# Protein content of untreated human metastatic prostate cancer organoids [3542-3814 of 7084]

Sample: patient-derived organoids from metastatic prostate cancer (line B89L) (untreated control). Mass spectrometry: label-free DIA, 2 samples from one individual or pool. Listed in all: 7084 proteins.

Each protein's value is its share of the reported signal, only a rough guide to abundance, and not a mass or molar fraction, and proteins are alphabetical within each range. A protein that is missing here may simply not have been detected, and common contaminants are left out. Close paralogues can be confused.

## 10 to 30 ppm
gene	protein id	protein name
ACAP2	Q15057	Arf-GAP with coiled-coil, ANK repeat and PH domain-containing protein 2
AKAP1	Q92667	A-kinase anchor protein 1, mitochondrial
ANKLE2	Q86XL3	Ankyrin repeat and LEM domain-containing protein 2
ANPEP	P15144	Aminopeptidase N
APLP2	Q06481	Amyloid beta precursor like protein 2
APOL2	Q9BQE5	Apolipoprotein L2
ARHGEF16	Q5VV41	Rho guanine nucleotide exchange factor 16
ARMCX3	Q9UH62	Armadillo repeat-containing X-linked protein 3
ASCC3	Q8N3C0	Activating signal cointegrator 1 complex subunit 3
ATG5	Q9H1Y0	Autophagy protein 5
ATP2B4	P23634	Plasma membrane calcium-transporting ATPase 4
ATRN	O75882	Attractin
BCAM	P50895	Basal cell adhesion molecule
BCAS3	Q9H6U6	BCAS3 microtubule associated cell migration factor
BMI1	P35226	Polycomb complex protein BMI-1
C1RL	Q9NZP8	Complement C1r subcomponent-like protein
C2CD2L	O14523	Phospholipid transfer protein C2CD2L
C8orf33	Q9H7E9	UPF0488 protein C8orf33
CA9	Q16790	Carbonic anhydrase 9
CADM1	Q9BY67	Cell adhesion molecule 1
CASP4	P49662	Caspase-4
CBX8	Q9HC52	Chromobox protein homolog 8
CCP110	O43303	Centriolar coiled-coil protein of 110 kDa
CDC42BPG	Q6DT37	Serine/threonine-protein kinase MRCK gamma
CDK5RAP1	Q96SZ6	Mitochondrial tRNA methylthiotransferase CDK5RAP1
CEBPZ	Q03701	CCAAT/enhancer-binding protein zeta
CFL2	Q9Y281	Cofilin-2
CHMP6	Q96FZ7	Charged multivesicular body protein 6
CHN2	P52757	Beta-chimaerin
CLGN	O14967	Calmegin
CLN6	Q9NWW5	Ceroid-lipofuscinosis neuronal protein 6
COA1	Q9GZY4	Cytochrome c oxidase assembly factor 1 homolog
COQ6	Q9Y2Z9	Ubiquinone biosynthesis monooxygenase COQ6, mitochondrial
COQ7	Q99807	NADPH-dependent 3-demethoxyubiquinone 3-hydroxylase, mitochondrial
COX14	Q96I36	Cytochrome c oxidase assembly protein COX14
COX16	Q9P0S2	Cytochrome c oxidase assembly protein COX16 homolog, mitochondrial
CPSF3	Q9UKF6	Cleavage and polyadenylation specificity factor subunit 3
CPSF4	O95639	Cleavage and polyadenylation specificity factor subunit 4
CRYZL1	O95825	Quinone oxidoreductase-like protein 1
CTH	P32929	Cystathionine gamma-lyase
CUSTOS	Q96C57	Protein CUSTOS
CYP4X1	Q8N118	Cytochrome P450 4X1
DCUN1D5	Q9BTE7	DCN1-like protein 5
DDX27	Q96GQ7	Probable ATP-dependent RNA helicase DDX27
DDX56	Q9NY93	Probable ATP-dependent RNA helicase DDX56
DDX59	Q5T1V6	Probable ATP-dependent RNA helicase DDX59
DHRS1	Q96LJ7	Dehydrogenase/reductase SDR family member 1
DHRS11	Q6UWP2	Dehydrogenase/reductase SDR family member 11
DIP2A	Q14689	Disco-interacting protein 2 homolog A
DMAC2L	Q99766	ATP synthase subunit s, mitochondrial
DNAAF5	Q86Y56	Dynein axonemal assembly factor 5
DNAJB2	P25686	DnaJ homolog subfamily B member 2
DNAJC1	Q96KC8	DnaJ homolog subfamily C member 1
DOCK5	Q9H7D0	Dedicator of cytokinesis protein 5
DOCK9	Q9BZ29	Dedicator of cytokinesis protein 9
DPCD	Q9BVM2	Protein DPCD
DTD1	Q8TEA8	D-aminoacyl-tRNA deacylase 1
DTNB	O60941	Dystrobrevin beta
DUS1L	Q6P1R4	tRNA-dihydrouridine(16/17) synthase [NAD(P)(+)]-like
EEF1AKMT1	Q8WVE0	EEF1A lysine methyltransferase 1
EHF	Q9NZC4	ETS homologous factor
ELP4	Q96EB1	Elongator complex protein 4
EMC8	O43402	ER membrane protein complex subunit 8
EPS15L1	Q9UBC2	Epidermal growth factor receptor substrate 15-like 1
ERAL1	O75616	GTPase Era, mitochondrial
EXOSC4	Q9NPD3	Exosome complex component RRP41
F13A1	P00488	Coagulation factor XIII A chain
FAM169A	Q9Y6X4	Soluble lamin-associated protein of 75 kDa
FASTKD1	Q53R41	FAST kinase domain-containing protein 1, mitochondrial
FASTKD5	Q7L8L6	FAST kinase domain-containing protein 5, mitochondrial
FERMT2	Q96AC1	Fermitin family homolog 2
FHIP2A	Q5W0V3	FHF complex subunit HOOK interacting protein 2A
FTO	Q9C0B1	Alpha-ketoglutarate-dependent dioxygenase FTO
GATAD2A	Q86YP4	Transcriptional repressor p66-alpha
GCAT	O75600	2-amino-3-ketobutyrate coenzyme A ligase, mitochondrial
GEMIN5	Q8TEQ6	Gem-associated protein 5
GFM2	Q969S9	Ribosome-releasing factor 2, mitochondrial
GNL3L	Q9NVN8	Guanine nucleotide-binding protein-like 3-like protein
GPC4	O75487	Glypican-4
GPRC5C	Q9NQ84	G-protein coupled receptor family C group 5 member C
GPX8	Q8TED1	Probable glutathione peroxidase 8
GRB7	Q14451	Growth factor receptor-bound protein 7
GRIPAP1	Q4V328	GRIP1-associated protein 1
GRSF1	Q12849	G-rich sequence factor 1
GTF2A2	P52657	Transcription initiation factor IIA subunit 2
GTF3C3	Q9Y5Q9	General transcription factor 3C polypeptide 3
HAX1	O00165	HCLS1-associated protein X-1
HEATR1	Q9H583	HEAT repeat-containing protein 1
HIF1AN	Q9NWT6	Hypoxia-inducible factor 1-alpha inhibitor
HOOK2	Q96ED9	Protein Hook homolog 2
HSD17B7	P56937	3-keto-steroid reductase/17-beta-hydroxysteroid dehydrogenase 7
HSPG2	P98160	Basement membrane-specific heparan sulfate proteoglycan core protein
IFIT3	O14879	Interferon-induced protein with tetratricopeptide repeats 3
IFT25	Q9Y547	Intraflagellar transport protein 25 homolog
INPPL1	O15357	Phosphatidylinositol 3,4,5-trisphosphate 5-phosphatase 2
INTS3	Q68E01	Integrator complex subunit 3
ISYNA1	Q9NPH2	Inositol-3-phosphate synthase 1
ITGA5	P08648	Integrin alpha-5
ITGA9	Q13797	Integrin alpha-9
ITPKB	P27987	Inositol-trisphosphate 3-kinase B
KATNB1	Q9BVA0	Katanin p80 WD40 repeat-containing subunit B1
KDM5C	P41229	Lysine-specific demethylase 5C
KIF16B	Q96L93	Kinesin-like protein KIF16B
KIF27	Q86VH2	Kinesin-like protein KIF27
KIF3B	O15066	Kinesin-like protein KIF3B
KLC2	Q9H0B6	Kinesin light chain 2
LARS2	Q15031	Leucine--tRNA ligase, mitochondrial
LEO1	Q8WVC0	RNA polymerase-associated protein LEO1
LGMN	Q99538	Legumain
LIPA	P38571	Lysosomal acid lipase/cholesteryl ester hydrolase
LLGL1	Q15334	Lethal(2) giant larvae protein homolog 1
LRATD2	Q96KN1	Protein LRATD2
LRCH4	O75427	Leucine-rich repeat and calponin homology domain-containing protein 4
LRG1	P02750	Leucine-rich alpha-2-glycoprotein
LRWD1	Q9UFC0	Leucine-rich repeat and WD repeat-containing protein 1
LSM8	O95777	U6 snRNA-associated Sm-like protein LSm8
LTN1	O94822	E3 ubiquitin-protein ligase listerin
MAN2A1	Q16706	Alpha-mannosidase 2
MAP3K20	Q9NYL2	Mitogen-activated protein kinase kinase kinase 20
MAPK14	Q16539	Mitogen-activated protein kinase 14
MAPKAPK2	P49137	MAP kinase-activated protein kinase 2
MARCHF5	Q9NX47	E3 ubiquitin-protein ligase MARCHF5
MELTF	P08582	Melanotransferrin
MFN2	O95140	Mitofusin-2
MLST8	Q9BVC4	Target of rapamycin complex subunit LST8
MPHOSPH8	Q99549	M-phase phosphoprotein 8
MROH1	Q8NDA8	Maestro heat-like repeat-containing protein family member 1
MRPL33	O75394	Large ribosomal subunit protein bL33m
MRPS12	O15235	Small ribosomal subunit protein uS12m
MRPS17	Q9Y2R5	Small ribosomal subunit protein uS17m
MTFR1	Q15390	Mitochondrial fission regulator 1
MTOR	P42345	Serine/threonine-protein kinase mTOR
MUC5AC	P98088	Mucin-5AC
MYCBP	Q99417	c-Myc-binding protein
NCSTN	Q92542	Nicastrin
NDC1	Q9BTX1	Nucleoporin NDC1
NDUFAF6	Q330K2	NADH dehydrogenase (ubiquinone) complex I, assembly factor 6
NDUFB1	O75438	NADH dehydrogenase [ubiquinone] 1 beta subcomplex subunit 1
NELFA	Q9H3P2	Negative elongation factor A
NEU1	Q99519	Sialidase-1
NFKB2	Q00653	Nuclear factor NF-kappa-B p100 subunit
NFYC	Q13952	Nuclear transcription factor Y subunit gamma
NHERF2	Q15599	Na(+)/H(+) exchange regulatory cofactor NHE-RF2
NID2	Q14112	Nidogen-2
NIPA1	Q7RTP0	Magnesium transporter NIPA1
NIPBL	Q6KC79	Nipped-B-like protein
NOC2L	Q9Y3T9	Nucleolar complex protein 2 homolog
NOC3L	Q8WTT2	Nucleolar complex protein 3 homolog
NUB1	Q9Y5A7	NEDD8 ultimate buster 1
NUDT14	O95848	Uridine diphosphate glucose pyrophosphatase NUDT14
NXF1	Q9UBU9	Nuclear RNA export factor 1
OAS1	P00973	2'-5'-oligoadenylate synthase 1
OPA3	Q9H6K4	Optic atrophy 3 protein
OS9	Q13438	Protein OS-9
P3H1	Q32P28	Prolyl 3-hydroxylase 1
PAK1IP1	Q9NWT1	p21-activated protein kinase-interacting protein 1
PALS1	Q8N3R9	Protein PALS1
PARL	Q9H300	Presenilin-associated rhomboid-like protein, mitochondrial
PCM1	Q15154	Pericentriolar material 1 protein
PCNT	O95613	Pericentrin
PDCL	Q13371	Phosducin-like protein
PDE6D	O43924	Retinal rod rhodopsin-sensitive cGMP 3',5'-cyclic phosphodiesterase subunit delta
PERP	Q96FX8	p53 apoptosis effector related to PMP-22
PFKFB4	Q16877	6-phosphofructo-2-kinase/fructose-2,6-bisphosphatase 4
PHAX	Q9H814	Phosphorylated adapter RNA export protein
PHKA2	P46019	Phosphorylase b kinase regulatory subunit alpha, liver isoform
PI4KA	P42356	Phosphatidylinositol 4-kinase alpha
PIK3C2A	O00443	Phosphatidylinositol 4-phosphate 3-kinase C2 domain-containing subunit alpha
PIP4P1	Q86T03	Type 1 phosphatidylinositol 4,5-bisphosphate 4-phosphatase
PNPLA2	Q96AD5	Patatin-like phospholipase domain-containing protein 2
POMGNT1	Q8WZA1	Protein O-linked-mannose beta-1,2-N-acetylglucosaminyltransferase 1
PPAN	Q9NQ55	Suppressor of SWI4 1 homolog
PPM1F	P49593	Protein phosphatase 1F
PPP2R2D	Q66LE6	Serine/threonine-protein phosphatase 2A 55 kDa regulatory subunit B delta isoform
PPP3R1	P63098	Calcineurin subunit B type 1
PREPL	Q4J6C6	Prolyl endopeptidase-like
PRKAB2	O43741	5'-AMP-activated protein kinase subunit beta-2
PRKD2	Q9BZL6	Serine/threonine-protein kinase D2
PRUNE1	Q86TP1	Exopolyphosphatase PRUNE1
PSMG2	Q969U7	Proteasome assembly chaperone 2
PTPMT1	Q8WUK0	Phosphatidylglycerophosphatase and protein-tyrosine phosphatase 1
RAB4B	P61018	Ras-related protein Rab-4B
RAI1	Q7Z5J4	Retinoic acid-induced protein 1
RBM28	Q9NW13	RNA-binding protein 28
RBPMS	Q93062	RNA-binding protein with multiple splicing
REEP6	Q96HR9	Receptor expression-enhancing protein 6
REL	Q04864	Proto-oncogene c-Rel
RFC1	P35251	Replication factor C subunit 1
RFC4	P35249	Replication factor C subunit 4
RFK	Q969G6	Riboflavin kinase
RING1	Q06587	E3 ubiquitin-protein ligase RING1
RNASE6	Q93091	Ribonuclease K6
RPRD2	Q5VT52	Regulation of nuclear pre-mRNA domain-containing protein 2
RRP1	P56182	Ribosomal RNA processing protein 1 homolog A
RXRA/RXRB	P19793	Retinoic acid receptor RXR-alpha
SAP130	Q9H0E3	Histone deacetylase complex subunit SAP130
SCFD2	Q8WU76	Sec1 family domain-containing protein 2
SEC11C	Q9BY50	Signal peptidase complex catalytic subunit SEC11C
SETMAR	Q53H47	Histone-lysine N-methyltransferase SETMAR
SLC25A29	Q8N8R3	Mitochondrial basic amino acids transporter
SLC35B3	Q9H1N7	Adenosine 3'-phospho 5'-phosphosulfate transporter 2
SMAP	O00193	Small acidic protein
SREK1	Q8WXA9	Splicing regulatory glutamine/lysine-rich protein 1
SRP19	P09132	Signal recognition particle 19 kDa protein
SRSF2	Q01130	Serine/arginine-rich splicing factor 2
STAG1	Q8WVM7	Cohesin subunit SA-1
STARD7	Q9NQZ5	StAR-related lipid transfer protein 7, mitochondrial
STARD9	Q9P2P6	StAR-related lipid transfer protein 9
STX12	Q86Y82	Syntaxin-12
STX18	Q9P2W9	Syntaxin-18
STX8	Q9UNK0	Syntaxin-8
SYNGR1	O43759	Synaptogyrin-1
SYT7	O43581	Synaptotagmin-7
TAB1	Q15750	TGF-beta-activated kinase 1 and MAP3K7-binding protein 1
TASP1	Q9H6P5	Threonine aspartase 1
TAX1BP1	Q86VP1	Tax1-binding protein 1
TBC1D17	Q9HA65	TBC1 domain family member 17
TBCE	Q15813	Tubulin-specific chaperone E
TERF2	Q15554	Telomeric repeat-binding factor 2
TFCP2	Q12800	Alpha-globin transcription factor CP2
TIGAR	Q9NQ88	Fructose-2,6-bisphosphatase TIGAR
TIMM10B	Q9Y5J6	Mitochondrial import inner membrane translocase subunit Tim10 B
TIMM22	Q9Y584	Mitochondrial import inner membrane translocase subunit Tim22
TINAGL1	Q9GZM7	Tubulointerstitial nephritis antigen-like
TMEM160	Q9NX00	Transmembrane protein 160
TMEM168	Q9H0V1	Transmembrane protein 168
TMEM192	Q8IY95	Transmembrane protein 192
TMEM201	Q5SNT2	Transmembrane protein 201
TMEM30B	Q3MIR4	Cell cycle control protein 50B
TMEM62	Q0P6H9	Transmembrane protein 62
TMEM63B	Q5T3F8	Mechanosensitive cation channel TMEM63B
TMPO	P42166	Lamina-associated polypeptide 2, isoform alpha
TOR1B	O14657	Torsin-1B
TPMT	P51580	Thiopurine S-methyltransferase
TRABD	Q9H4I3	TraB domain-containing protein
TRAF6	Q9Y4K3	TNF receptor-associated factor 6
TRAPPC2L	Q9UL33	Trafficking protein particle complex subunit 2-like protein
TRAPPC4	Q9Y296	Trafficking protein particle complex subunit 4
TRMT1	Q9NXH9	tRNA (guanine(26)-N(2))-dimethyltransferase
TRUB1	Q8WWH5	Pseudouridylate synthase TRUB1
TTYH3	Q9C0H2	Protein tweety homolog 3
TXLNA	P40222	Alpha-taxilin
TYW1	Q9NV66	S-adenosyl-L-methionine-dependent tRNA 4-demethylwyosine synthase TYW1
UBE2D2	P62837	Ubiquitin-conjugating enzyme E2 D2
UEVLD	Q8IX04	Ubiquitin-conjugating enzyme E2 variant 3
UNG	P13051	Uracil-DNA glycosylase
USP24	Q9UPU5	Ubiquitin carboxyl-terminal hydrolase 24
USP25	Q9UHP3	Ubiquitin carboxyl-terminal hydrolase 25
USP47	Q96K76	Ubiquitin carboxyl-terminal hydrolase 47
USP6NL	Q92738	USP6 N-terminal-like protein
UXS1	Q8NBZ7	UDP-glucuronic acid decarboxylase 1
VARS2	Q5ST30	Valine--tRNA ligase, mitochondrial
VCPIP1	Q96JH7	Deubiquitinating protein VCPIP1
VIM	P08670	Vimentin
VPS53	Q5VIR6	Vacuolar protein sorting-associated protein 53 homolog
WDFY1	Q8IWB7	WD repeat and FYVE domain-containing protein 1
WDR12	Q9GZL7	Ribosome biogenesis protein WDR12
WDR36	Q8NI36	WD repeat-containing protein 36
WDR48	Q8TAF3	WD repeat-containing protein 48
WDR75	Q8IWA0	WD repeat-containing protein 75
WIZ	O95785	Protein Wiz
YBEY	P58557	Endoribonuclease YbeY
YIF1A	O95070	Protein YIF1A
YIF1B	Q5BJH7	Protein YIF1B
YTHDF2	Q9Y5A9	YTH domain-containing family protein 2
YY2/YY1	O15391	Transcription factor YY2
ZC3H11A	O75152	Zinc finger CCCH domain-containing protein 11A
ZC3H4	Q9UPT8	Zinc finger CCCH domain-containing protein 4
ZCCHC8	Q6NZY4	Zinc finger CCHC domain-containing protein 8
ZDHHC3	Q9NYG2	Palmitoyltransferase ZDHHC3
ZFYVE19	Q96K21	Abscission/NoCut checkpoint regulator
ZNF326	Q5BKZ1	DBIRD complex subunit ZNF326
ZNF706	Q9Y5V0	Zinc finger protein 706